IARS2 (Isoleucine--tRNA ligase, mitochondrial) in Bos taurus

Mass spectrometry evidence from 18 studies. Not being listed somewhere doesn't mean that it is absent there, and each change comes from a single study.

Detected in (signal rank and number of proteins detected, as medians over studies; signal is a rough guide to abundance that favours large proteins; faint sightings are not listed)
4-6 cell embryo [rank 130 of 1600 (1 study)]
8-12 cell embryo [rank 150 of 1600 (1 study)]
embryo [rank 180 of 1700 (1 study)]
oocytes [rank 150 of 840 (1 study)]
kidney [rank 410 of 5200 (1 study)]
arcuate nucleus [rank 520 of 4300 (1 study)]
sperm [rank 450 of 1700 (3 studies, 390 to 510)]
blastocyst [rank 500 of 2200 (2 studies, 240 to 760)]
rumen epithelium [rank 730 of 3000 (1 study)]
testis [rank 980 of 4400 (1 study)]
granulosa cells [rank 1100 of 4100 (1 study)]
anterior pituitary [rank 1100 of 3800 (1 study)]
MDBK cells [rank 1500 of 3100 (1 study)]
MDBK cells (Bos taurus with Caprine alphaherpesvirus 1) [rank 1500 of 3100 (1 study)]
myoblasts [rank 1900 of 4800 (1 study)]
cumulus cells [rank 1400 of 2100 (1 study)]

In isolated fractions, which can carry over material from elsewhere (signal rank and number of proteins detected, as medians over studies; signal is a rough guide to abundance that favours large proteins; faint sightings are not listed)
heart, mitochondria [rank 280 of 3500 (1 study)]

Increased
estrous cycle day 8-12 vs day 5-7 [corpus luteum of German Fleckvieh dairy cows]: 3.8x (n=8)
conventional differentiation medium vs undifferentiated myoblasts in myoblast medium [primary bovine myoblast lines derived from skeletal muscle and expanded in culture]: 1.4x (n=2)